Peroxidase (prx16) in Oryza sativa

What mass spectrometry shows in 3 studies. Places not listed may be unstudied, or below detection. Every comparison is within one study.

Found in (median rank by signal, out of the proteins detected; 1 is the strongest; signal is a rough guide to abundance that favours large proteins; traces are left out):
  seedling; rank 82 of 4200 (1 study)
  shoot; rank 220 of 4300 (1 study)
  shoot (Oryza sativa with Rhizoctonia solani); rank 230 of 4300 (1 study)
  leaf (Oryza sativa with Schizotetranychus oryzae); rank 110 of 510 (1 study)

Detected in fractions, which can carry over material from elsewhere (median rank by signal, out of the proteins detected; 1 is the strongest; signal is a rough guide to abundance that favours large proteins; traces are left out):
  shoot, extracellular vesicles (Oryza sativa with Rhizoctonia solani); rank 420 of 3300 (1 study)
  shoot, extracellular vesicles; rank 490 of 3900 (1 study)